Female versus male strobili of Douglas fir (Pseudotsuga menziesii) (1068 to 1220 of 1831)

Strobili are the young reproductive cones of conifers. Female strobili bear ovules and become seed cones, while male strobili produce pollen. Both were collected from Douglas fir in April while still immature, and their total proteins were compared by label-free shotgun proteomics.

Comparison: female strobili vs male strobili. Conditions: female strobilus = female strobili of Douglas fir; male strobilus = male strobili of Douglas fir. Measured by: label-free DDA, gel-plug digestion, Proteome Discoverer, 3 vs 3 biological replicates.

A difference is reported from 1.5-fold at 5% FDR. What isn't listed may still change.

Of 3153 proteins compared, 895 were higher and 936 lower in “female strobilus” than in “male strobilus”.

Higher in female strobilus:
id	protein	fold	consistent_replicates	q
PSME_00009835-RA	photosystem II 47 kDa protein (chloroplast)	3×	3/3	0.001
PSME_00055484-RA	cytochrome P450 76C1	3×	3/3	0.04
PSME_00029905-RA	bifunctional aspartate aminotransferase and glutamate/aspartate-prephenate aminotransferase	3×	3/3	7e-05
PSME_00053212-RA	caldesmon-like isoform X2	3×	3/3	0.001
PSME_00047097-RA	Acyl-activating enzyme 7	3×	3/3	0.004
PSME_00029091-RA	signal recognition particle subunit SRP68	3×	3/3	0.005
PSME_00003150-RA	60S ribosomal protein L4	2.9×	3/3	0.0002
PSME_00008789-RA	pyruvate kinase, cytosolic isozyme	2.9×	3/3	0.0002
PSME_00038945-RA	UPF0603 protein At1g54780, chloroplastic	2.9×	3/3	0.005
PSME_00009029-RA	kinesin-like protein KCA2 isoform X1	2.9×	2/2	0.01
PSME_00024376-RA	mitogen-activated protein kinase kinase 6	2.9×	3/3	0.009
PSME_00048322-RA	histone deacetylase complex subunit SAP18	2.9×	3/3	0.0002
PSME_00040829-RA	probable polygalacturonase	2.9×	3/3	0.0007
PSME_00048425-RA	peptidyl-prolyl cis-trans isomerase CYP28, chloroplastic isoform X1	2.9×	3/3	0.04
PSME_00041329-RA	oxidoreductase	2.9×	3/3	0.003
PSME_00009554-RA	protodermal factor 1-like	2.9×	3/3	0.0004
PSME_00015525-RA	probable tRNA (guanine(26)-N(2))-dimethyltransferase 2	2.9×	3/3	0.006
PSME_00024192-RA	nucleolin 1	2.9×	3/3	0.0004
PSME_00014481-RA	kinesin-13A-like	2.9×	3/3	0.005
PSME_00012536-RA	glutamate-1-semialdehyde 2,1-aminomutase, chloroplastic	2.8×	3/3	9e-06
PSME_00003745-RA	L-gulonolactone oxidase	2.8×	3/3	0.001
PSME_00038759-RA	asparagine--tRNA ligase, cytoplasmic 1-like	2.8×	3/3	5e-05
PSME_00019619-RA	40S ribosomal protein S24-1	2.8×	3/3	0.001
PSME_00044018-RA	RNA and export factor-binding protein 2	2.8×	3/3	0.04
PSME_00005428-RA	glycerophosphodiester phosphodiesterase GDPDL6	2.8×	3/3	0.0002
PSME_00023993-RA	Ras-related protein RABE1c	2.8×	3/3	6e-05
PSME_00050333-RA	translocase of chloroplast 34, chloroplastic	2.8×	3/3	0.0001
PSME_00025735-RA	50S ribosomal protein L11, chloroplastic isoform X2	2.8×	3/3	0.0006
PSME_00042215-RA	40S ribosomal protein S6-like isoform X2	2.8×	3/3	0.0005
PSME_00017058-RA	Uncharacterized protein isoform 2	2.7×	3/3	0.006
PSME_00000579-RA	clustered mitochondria protein isoform X1	2.7×	3/3	0.0006
PSME_00013274-RA	glutathione synthetase, chloroplastic	2.7×	3/3	0.0005
PSME_00008851-RA	endoglucanase 6	2.7×	3/3	0.002
PSME_00013135-RA	U1 small nuclear ribonucleoprotein A-like	2.7×	3/3	0.05
PSME_00051840-RA	UF642 l-GalL-responsive protein 1	2.7×	3/3	0.002
PSME_00005472-RA	long chain acyl-CoA synthetase 4	2.7×	3/3	0.001
PSME_00024107-RA	flavoprotein	2.7×	3/3	0.004
PSME_00000777-RA	40S ribosomal protein S7-like	2.7×	3/3	0.0001
PSME_00046482-RA	phosphoenolpyruvate carboxylase 4 isoform X2	2.7×	3/3	0.0004
PSME_00038031-RA	proliferating cell nuclear antigen	2.7×	3/3	5e-05
PSME_00018317-RA	protein TOC75-3, chloroplastic	2.7×	3/3	0.002
PSME_00004334-RA	dentin sialophosphoprotein-like isoform X4	2.7×	3/3	0.03
PSME_00054191-RA	polygalacturonase-1 non-catalytic subunit beta-like	2.7×	3/3	0.005
PSME_00041799-RA	LOW QUALITY PROTEIN: glutamate decarboxylase	2.6×	3/3	0.0007
PSME_00003124-RA	UDP-glucose:glycoprotein glucosyltransferase	2.6×	3/3	0.0005
PSME_00015374-RA	DNA mismatch repair protein MSH7 isoform X1	2.6×	3/3	0.0009
PSME_00038357-RA	peroxidase 55-like	2.6×	3/3	0.008
PSME_00001071-RA	alcohol dehydrogenase 1	2.6×	3/3	0.0003
PSME_00022177-RA	4-coumarate--CoA ligase 2 isoform X1	2.6×	3/3	0.04
PSME_00026913-RA	Cultured cell, putative isoform 1	2.6×	3/3	0.006
PSME_00004179-RA	coiled-coil domain-containing protein 18-like	2.6×	3/3	0.001
PSME_00005358-RA	40S ribosomal protein S24-1-like	2.6×	3/3	0.006
PSME_00014860-RA	gamma-glutamyltranspeptidase 3 isoform X2	2.6×	3/3	0.0003
PSME_00040085-RA	NADP-dependent D-sorbitol-6-phosphate dehydrogenase	2.5×	3/3	0.0002
PSME_00013820-RA	DEAD-box ATP-dependent RNA helicase 7	2.5×	3/3	0.04
PSME_00003145-RA	60S ribosomal protein L4	2.5×	3/3	0.0006
PSME_00051893-RA	L-lactate dehydrogenase A-like	2.5×	3/3	0.0003
PSME_00040089-RA	neutral alpha-glucosidase C-like	2.5×	3/3	0.001
PSME_00033145-RA	40S ribosomal protein S15 isoform X2	2.5×	3/3	0.0002
PSME_00024205-RA	glucose-1-phosphate adenylyltransferase large subunit 1	2.5×	2/2	0.05
PSME_00019300-RA	WEB family protein At3g02930, chloroplastic	2.5×	3/3	0.001
PSME_00040188-RA	mitochondrial phosphate carrier protein 3, mitochondrial	2.5×	3/3	0.03
PSME_00017523-RA	xyloglucan endotransglucosylase/hydrolase protein 9-like	2.5×	3/3	0.0003
PSME_00019641-RA	guanine nucleotide-binding protein subunit beta-2	2.5×	3/3	0.001
PSME_00042476-RA	fibrous sheath CABYR-binding protein-like isoform X2	2.5×	3/3	0.0002
PSME_00009333-RA	UBP1-associated protein 2B-like	2.5×	3/3	0.0007
PSME_00038632-RA	ribosomal L1 domain-containing protein 1 isoform X1	2.5×	3/3	0.0002
PSME_00050511-RA	eukaryotic translation initiation factor 3 subunit C	2.5×	3/3	0.002
PSME_00020842-RA	probable phosphoribosylformylglycinamidine synthase, chloroplastic/mitochondrial	2.5×	3/3	0.001
PSME_00002755-RA	ras-related protein RABA5a-like	2.5×	3/3	0.003
PSME_00035266-RA	7-deoxyloganetin glucosyltransferase	2.4×	3/3	0.006
PSME_00016862-RA	histone acetyltransferase HAC1	2.4×	3/3	0.009
PSME_00021289-RA	phosphoenolpyruvate carboxylase 4	2.4×	3/3	0.0006
PSME_00010490-RA	30S ribosomal protein S9, chloroplastic-like	2.4×	3/3	8e-05
PSME_00015976-RA	FACT complex subunit SSRP1	2.4×	3/3	0.006
PSME_00010785-RA	10 kDa chaperonin-like	2.4×	3/3	0.0003
PSME_00032667-RA	histone acetyltransferase type B catalytic subunit	2.4×	3/3	0.009

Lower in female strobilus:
gene_or_accession	name	fold	consistent_replicates	q
PSME_00024750-RA	quinolinate synthase, chloroplastic	2.7×	2/2	0.007
PSME_00037724-RA	malate dehydrogenase, chloroplastic	2.7×	3/3	0.001
PSME_00000880-RA	Succinate dehydrogenase 5	2.7×	3/3	0.01
PSME_00021602-RA	17.1 kDa class II heat shock protein	2.7×	3/3	0.001
PSME_00003421-RA	cytochrome c	2.7×	3/3	0.0007
PSME_00042204-RA	ubiquitin-conjugating enzyme E2 4	2.7×	3/3	0.0002
PSME_00017209-RA	cyclin-dependent kinases regulatory subunit 1	2.7×	3/3	0.0008
PSME_00032422-RA	calreticulin isoform X2	2.7×	3/3	0.0003
PSME_00010271-RA	laccase-12	2.6×	2/2	0.02
PSME_00000323-RA		2.6×	3/3	0.002
PSME_00047708-RA	universal stress protein A-like protein	2.6×	3/3	0.0005
PSME_00042482-RA	erlin-2-B	2.6×	3/3	3e-05
PSME_00022590-RA	probable glutathione S-transferase parC	2.6×	2/2	0.03
PSME_00037181-RA	programmed cell death protein 4	2.6×	3/3	5e-05
PSME_00037418-RA	mavicyanin	2.6×	3/3	0.0003
PSME_00007787-RA	malonyl-CoA-acyl carrier protein transacylase, mitochondrial	2.6×	3/3	3e-05
PSME_00026274-RA	formate dehydrogenase, mitochondrial	2.6×	3/3	8e-05
PSME_00014883-RA	YTH domain-containing family protein 2	2.6×	2/2	0.05
PSME_00006584-RA	dihydropyrimidine dehydrogenase	2.6×	3/3	2e-05
PSME_00037095-RA	mitochondrial outer membrane protein porin 5	2.5×	3/3	4e-05
PSME_00032826-RA	nitrilase/nitrile hydratase NIT4A-like protein	2.5×	2/2	0.05
PSME_00017673-RA	serine racemase	2.5×	3/3	0.009
PSME_00056337-RA	splicing factor 3B subunit 1	2.5×	3/3	0.002
PSME_00031225-RA	mitochondrial aldehyde dehydrogenase family protein	2.5×	3/3	0.03
PSME_00051096-RA		2.5×	3/3	0.01
PSME_00012569-RA	Chain A family protein	2.5×	3/3	0.007
PSME_00009195-RA	farnesylcysteine lyase	2.5×	3/3	0.001
PSME_00022272-RA	3-ketoacyl-acyl carrier protein synthase I isoform 1	2.5×	3/3	0.0007
PSME_00024955-RA	BURP domain protein precursor	2.5×	3/3	0.02
PSME_00055648-RA	small heat shock protein, chloroplastic-like	2.5×	3/3	0.02
PSME_00025250-RA	lysM and putative peptidoglycan-binding domain-containing protein 2-like isoform X2	2.5×	3/3	1e-05
PSME_00046906-RA	protein STRICTOSIDINE SYNTHASE-LIKE 5-like	2.5×	3/3	0.02
PSME_00028857-RA	Soluble inorganic pyrophosphatase	2.5×	3/3	0.0001
PSME_00034312-RA	putative phosphatidylglycerol/phosphatidylinositol transfer protein DDB_G0282179	2.4×	3/3	6e-05
PSME_00009881-RA	glucose-6-phosphate 1-dehydrogenase, cytoplasmic isoform	2.4×	3/3	0.0002
PSME_00050139-RA	protein HOTHEAD-like	2.4×	3/3	0.003
PSME_00044756-RA	cysteine proteinase inhibitor 12-like	2.4×	3/3	0.0004
PSME_00000547-RA	glycine cleavage system H protein 2, mitochondrial	2.4×	3/3	0.0005
PSME_00010464-RA	serine/arginine-rich-splicing factor SR34-like	2.4×	3/3	0.05
PSME_00041607-RA	Uncharacterized protein TCM_039969	2.4×	3/3	0.03
PSME_00025702-RA	acetyl-CoA acetyltransferase, cytosolic 1	2.4×	3/3	9e-05
PSME_00031388-RA	probable prolyl 4-hydroxylase 3	2.4×	3/3	0.0004
PSME_00049291-RA	profilin-1	2.4×	3/3	3e-05
PSME_00037977-RA	heat shock 22 kDa protein, mitochondrial isoform X1	2.4×	3/3	0.01
PSME_00020650-RA	probable galactinol--sucrose galactosyltransferase 2 isoform X1	2.4×	3/3	0.0005
PSME_00018767-RA	acetyl-CoA carboxylase beta subunit (chloroplast)	2.4×	3/3	0.0008
PSME_00016643-RA	8-hydroxygeraniol dehydrogenase-like	2.4×	3/3	2e-05
PSME_00041249-RA	not_annotated	2.4×	3/3	0.002
PSME_00010516-RA	vicilin-like antimicrobial peptides 2-2, partial	2.4×	2/2	0.03
PSME_00055637-RA	heat shock protein, putative	2.4×	3/3	0.0001
PSME_00004877-RA	GDSL esterase/lipase 2-like	2.4×	3/3	0.002
PSME_00046523-RA	probable protein phosphatase 2C 44	2.4×	2/2	0.02
PSME_00055015-RA	6-phosphogluconate dehydrogenase, decarboxylating 1, chloroplastic-like isoform X3	2.4×	3/3	9e-05
PSME_00031103-RA	MA3 domain-containing protein isoform 1	2.4×	3/3	0.0001
PSME_00021428-RA	putative dihydroxy-acid dehydratase, mitochondrial	2.4×	3/3	0.0001
PSME_00000157-RA	UDP-glucuronate 4-epimerase 3	2.4×	3/3	0.005
PSME_00038014-RA	protein couch potato-like	2.4×	3/3	0.0005
PSME_00028035-RA	actin cytoskeleton-regulatory complex protein PAN1	2.3×	3/3	0.03
PSME_00050131-RA	serine hydroxymethyltransferase 4-like	2.3×	2/2	0.002
PSME_00014555-RA	transcription factor BTF3 homolog 4-like isoform X2	2.3×	2/2	0.02
PSME_00002982-RA	Uncharacterized protein L484_022390	2.3×	3/3	0.001
PSME_00006079-RA	CBS domain-containing protein CBSX3, mitochondrial-like	2.3×	3/3	0.001
PSME_00048225-RA	non-specific lipid-transfer protein-like	2.3×	3/3	0.0006
PSME_00033191-RA	acetyl-coenzyme A carboxylase carboxyl transferase subunit alpha, chloroplastic	2.3×	3/3	0.0001
PSME_00031474-RA		2.3×	2/2	0.02
PSME_00007380-RA	probable adenylate kinase 1, chloroplastic	2.3×	3/3	0.006
PSME_00051057-RA	albumin-2 protein	2.3×	3/3	0.0002
PSME_00002451-RA	RNA polymerase II degradation factor 1-like isoform X3	2.3×	3/3	0.01
PSME_00030837-RA	vacuolar-processing enzyme	2.3×	3/3	0.003
PSME_00029555-RA	folic acid synthesis protein fol1-like isoform X3	2.3×	3/3	0.04
PSME_00019246-RA	monodehydroascorbate reductase, chloroplastic isoform X1	2.3×	3/3	0.0007
PSME_00006943-RA	caffeoyl-CoA O-methyltransferase 1	2.3×	3/3	0.0001
PSME_00035171-RA	probable UMP/CMP kinase 3 isoform X1	2.3×	3/3	0.009
PSME_00026346-RA		2.3×	3/3	0.01
PSME_00023563-RA	Core-2/I-branching beta-1,6-N-acetylglucosaminyltransferase family protein	2.3×	3/3	0.0005
PSME_00011074-RA	pleckstrin homology domain-containing family A member 8-like	2.3×	3/3	0.002